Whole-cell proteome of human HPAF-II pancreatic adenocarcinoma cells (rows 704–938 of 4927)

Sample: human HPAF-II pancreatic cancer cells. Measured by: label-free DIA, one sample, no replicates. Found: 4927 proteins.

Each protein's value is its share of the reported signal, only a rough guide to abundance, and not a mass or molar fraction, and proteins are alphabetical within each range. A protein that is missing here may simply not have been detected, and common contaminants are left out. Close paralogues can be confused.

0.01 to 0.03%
ACAA2 [P42765]
ACIN1 [Q9UKV3]
ADAR [P55265]
ADH5 [P11766]
ADK [P55263]
AHCYL1 [O43865]
AHSA1 [O95433]
AIMP1 [Q12904]
ALDH3A2 [P51648]
AP1G1 [O43747]
AP2M1 [Q96CW1]
API5 [Q9BZZ5]
APOL2 [Q9BQE5]
ARF4 [P18085]
ARF6 [P62330]
ARHGAP1 [Q07960]
ARL1 [P40616]
ARPC3 [O15145]
ATP5IF1 [Q9UII2]
BAIAP2L1 [Q9UHR4]
BRIX1 [Q8TDN6]
BZW2 [Q9Y6E2]
CAST [P20810]
CD2AP [Q9Y5K6]
CD59 [P13987]
CD63 [P08962]
CDC37 [Q16543]
CDK1 [P06493]
CHORDC1 [Q9UHD1]
CKAP5 [Q14008]
COX5A [P20674]
CPNE1 [Q99829]
CRIP1 [P50238]
CRYZ [Q08257]
CTBP2 [P56545]
CXorf38 [Q8TB03]
CYC1 [P08574]
CYP24A1 [Q07973]
CYRIB [Q9NUQ9]
DBN1 [Q16643]
DDAH1 [O94760]
DDT [P30046]
DDX18 [Q9NVP1]
DDX46 [Q7L014]
DEK [P35659]
DHCR7 [Q9UBM7]
DIAPH1 [O60610]
DIP2B [Q9P265]
DKC1 [O60832]
DLAT [P10515]
DNAJB1 [P25685]
DPP3 [Q9NY33]
DTYMK [P23919]
ECH1 [Q13011]
EFHD2 [Q96C19]
EHD4 [Q9H223]
EIF3D [O15371]
EIF3F [O00303]
EIF3H [O15372]
EIF3M [Q7L2H7]
EIF4G2 [P78344]
EIF6 [P56537]
ELAVL1 [Q15717]
ELOB [Q15370]
EMD [P50402]
EML4 [Q9HC35]
EPS8L2 [Q9H6S3]
ERAP2 [Q6P179]
ERH [P84090]
ERLIN1 [O75477]
ESD [P10768]
ESYT1 [Q9BSJ8]
FAM120A [Q9NZB2]
FARSA [Q9Y285]
FDPS [P14324]
FEN1 [P39748]
FH [P07954]
FKBP2 [P26885]
FLII [Q13045]
FUBP3 [Q96I24]
GALE [Q14376]
GAPVD1 [Q14C86]
GDI1 [P31150]
GLO1 [Q04760]
GLOD4 [Q9HC38]
GLRX3 [O76003]
GOT1 [P17174]
HDAC2 [Q92769]
HEATR1 [Q9H583]
HEXB [P07686]
HIBADH [P31937]
HKDC1 [Q2TB90]
HNRNPDL [O14979]
HNRNPH3 [P31942]
HNRNPUL1 [Q9BUJ2]
HSD17B10 [Q99714]
HSD17B11 [Q8NBQ5]
HTATIP2 [Q9BUP3]
IDH3A [P50213]
INF2 [Q27J81]
ITGA3 [P26006]
ITGAV [P06756]
LACTB2 [Q53H82]
LAMP1 [P11279]
LARP1 [Q6PKG0]
LBR [Q14739]
LMAN2 [Q12907]
LNPEP [Q9UIQ6]
MAGOH [P61326]
MAPK1 [P28482]
MARCKS [P29966]
MCM3 [P25205]
MCM6 [Q14566]
MCTS1 [Q9ULC4]
MISP [Q8IVT2]
MLEC [Q14165]
MPRIP [Q6WCQ1]
MSH6 [P52701]
MT-CO2 [P00403]
MTDH [Q86UE4]
MYL12B [O14950]
NAA15 [Q9BXJ9]
NAP1L4 [Q99733]
NAT10 [Q9H0A0]
NCKAP1 [Q9Y2A7]
NME1 [P15531]
NNT [Q13423]
NOLC1 [Q14978]
NOMO2 [Q5JPE7]
NSDHL [Q15738]
NSF [P46459]
NSFL1C [Q9UNZ2]
NUCB1 [Q02818]
NUDC [Q9Y266]
NUDT5 [Q9UKK9]
NUP205 [Q92621]
NUTF2 [P61970]
OCIAD2 [Q56VL3]
OSBP [P22059]
OXSR1 [O95747]
PACSIN2 [Q9UNF0]
PARP4 [Q9UKK3]
PDAP1 [Q13442]
PDCD4 [Q53EL6]
PDCD6 [O75340]
PDHA1 [P08559]
PDLIM1 [O00151]
PDLIM5 [Q96HC4]
PDLIM7 [Q9NR12]
PFKL [P17858]
PGAM5 [Q96HS1]
PGD [P52209]
PICALM [Q13492]
PKP3 [Q9Y446]
PLOD3 [O60568]
PRMT5 [O14744]
PRPS2 [P11908]
PSAT1 [Q9Y617]
PSMB4 [P28070]
PSMC1 [P62191]
PSMC4 [P43686]
PSMD12 [O00232]
PSMD7 [P51665]
PTPN1 [P18031]
PXN [P49023]
RBM25 [P49756]
RBM8A [Q9Y5S9]
RDX [P35241]
RNPEP [Q9H4A4]
RPL21 [P46778]
RPL35 [P42766]
RPL36 [Q9Y3U8]
RPRD1B [Q9NQG5]
RPS26 [P62854]
S100A13 [Q99584]
S100A16 [Q96FQ6]
SAFB [Q15424]
SAR1A [Q9NR31]
SARNP [P82979]
SARS1 [P49591]
SART3 [Q15020]
SCP2 [P22307]
SCRN1 [Q12765]
SEC22B [O75396]
SEC61A1 [P61619]
SEPTIN11 [Q9NVA2]
SFXN3 [Q9BWM7]
SLK [Q9H2G2]
SNRPD1 [P62314]
SNRPD3 [P62318]
SORD [Q00796]
SPATS2L [Q9NUQ6]
SPCS2 [Q15005]
SPTLC1 [O15269]
SRP14 [P37108]
SRP72 [O76094]
SRP9 [P49458]
SRPRB [Q9Y5M8]
SRRM2 [Q9UQ35]
SRRT [Q9BXP5]
SRSF3 [P84103]
SRSF6 [Q13247]
ST13 [P50502]
STMN1 [P16949]
STRAP [Q9Y3F4]
SUB1 [P53999]
SUMO3 [P55854]
SYPL1 [Q16563]
TBRG4 [Q969Z0]
TCERG1 [O14776]
THRAP3 [Q9Y2W1]
TJP1 [Q07157]
TM9SF3 [Q9HD45]
TMED4 [Q7Z7H5]
TMED9 [Q9BVK6]
TMX1 [Q9H3N1]
TOMM40 [O96008]
TOMM70 [O94826]
TUBB6 [Q9BUF5]
TWF1 [Q12792]
TXNDC17 [Q9BRA2]
TXNDC5 [Q8NBS9]
U2SURP [O15042]
UBA6 [A0AVT1]
UBE2I [P63279]
UBE2L3 [P68036]
UBE2V2 [Q15819]
UPF1 [Q92900]
UQCRFS1 [P47985]
USP5 [P45974]
VAPB [O95292]
VPS26A [O75436]
XPNPEP1 [Q9NQW7]
XRN2 [Q9H0D6]
ZC3HAV1 [Q7Z2W4]